== Pou3f3 (POU domain, class 3, transcription factor 3), Mus musculus ==

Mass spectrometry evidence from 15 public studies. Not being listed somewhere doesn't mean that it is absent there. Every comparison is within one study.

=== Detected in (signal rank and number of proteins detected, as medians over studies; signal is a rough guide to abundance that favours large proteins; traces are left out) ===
astrocytes — #2000 of 6800 (2 studies, 1200 to 2700)
cortical GFP-negative cells — #1700 of 4700 (1 study)
forebrain excitatory neurons — #2200 of 4700 (1 study)
neural stem cells — #2600 of 6500 (2 studies, 2100 to 3000)
embryo head — #3400 of 7400 (1 study)
cortical neurons — #3300 of 5500 (3 studies, 3100 to 3500)
primary neurons — #4400 of 9200 (1 study)
hippocampal neurons — #4500 of 8000 (1 study)
embryonic fibroblasts — #5100 of 8800 (1 study)

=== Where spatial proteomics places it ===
nucleus, including nuclear pore complex — cortical neurons
nuclear pore complex/nuclear — primary neurons

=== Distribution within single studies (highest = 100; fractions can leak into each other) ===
fractions of neural stem cells: nucleus 100, whole 34, cytosol 5

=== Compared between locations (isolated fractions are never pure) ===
nucleus vs whole cell input — mouse neural stem cells — 2.8x higher (n=4)
nucleus vs cytosol — mouse neural stem cells — 19x higher (n=4)

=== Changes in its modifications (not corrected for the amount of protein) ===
S409 phosphorylation (P31361): pilocarpine-induced status epilepticus vs mock treatment, both 24 h after, diazepam given to both — hippocampus of adult male C57BL/6N mice — 1.4x lower (n=4)